Title: Ubiquitin-conjugating enzyme E2 D2 (UBE2D2) in Bos taurus [Q1RMX2]

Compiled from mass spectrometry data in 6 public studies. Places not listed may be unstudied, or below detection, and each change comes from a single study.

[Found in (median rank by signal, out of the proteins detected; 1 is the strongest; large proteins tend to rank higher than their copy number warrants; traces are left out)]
- submandibular gland | #430 of 3100 (1 study)
- blastocyst | #560 of 2300 (1 study)
- soft palate epithelial cells (Bos taurus with Foot-and-mouth disease virus) | #920 of 2400 (1 study)
- 8-12 cell embryo | #820 of 1600 (1 study)
- MDBK cells (Bos taurus with Caprine alphaherpesvirus 1) | #1800 of 3100 (1 study)
- MDBK cells | #1800 of 3100 (1 study)
- rumen epithelium | #2000 of 3000 (1 study)